== Targeted phenolic profile of young leaves of an apple-pear intergeneric hybrid ==

Young leaves of an apple × pear intergeneric hybrid growing in a germplasm collection were extracted in methanol. A targeted LC-MS/MS panel of phenolics was then measured. Arbutin, a hydroquinone glucoside, is typical of pear, whereas phloridzin, a dihydrochalcone glucoside, is typical of apple.

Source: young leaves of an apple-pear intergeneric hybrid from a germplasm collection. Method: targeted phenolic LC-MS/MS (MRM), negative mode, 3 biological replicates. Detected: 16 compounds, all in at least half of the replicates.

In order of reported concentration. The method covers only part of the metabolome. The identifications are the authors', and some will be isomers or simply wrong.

Arbutin; Phloridzin; Chlorogenic acid; Catechin; Epicatechin; Procyanidin B1; Phloretin; Cryptochlorogenic acid; Procyanidin B3; Ellagic acid; Gallocatechin; Epigallocatechin gallate: seen in 2 of 3; Eriodictyol: seen in 2 of 3; Epigallocatechin: seen in 2 of 3; Gallocatechin gallate: seen in 2 of 3; Epicatechin gallate: seen in 2 of 3.

Arbutin, phloridzin and chlorogenic acid are present at similar levels and together dominate the profile, combining the signature compounds of both parent genera. Phloretin, the aglycone of phloridzin, is also detected.